Title: putative DNA ligase 1 (TGGT1_208580), Toxoplasma gondii

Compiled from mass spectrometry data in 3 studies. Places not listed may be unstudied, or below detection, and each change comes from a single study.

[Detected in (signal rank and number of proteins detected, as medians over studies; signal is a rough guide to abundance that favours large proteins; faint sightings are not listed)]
tachyzoites  rank 2400 of 4800 (2 studies, 1900 to 2800)

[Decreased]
Toxoplasma gondii GT1 tachyzoites purified from infected human foreskin fibroblast cultures; iron depletion (deferoxamine) vs control: 1.7× (n=3)
Toxoplasma gondii tachyzoites (RH dKU80 background) complemented with TgPRO, grown in human fibroblasts and isolated; 1% oxygen vs 21% oxygen, in parasites with wild-type TgPRO: 1.4× (n=3)
Toxoplasma gondii tachyzoites (RH dKU80 background) complemented with TgPRO, grown in human fibroblasts and isolated; 1% oxygen vs 21% oxygen, in parasites with RNA-binding-deficient TgPRO mutant: 1.3× (n=3)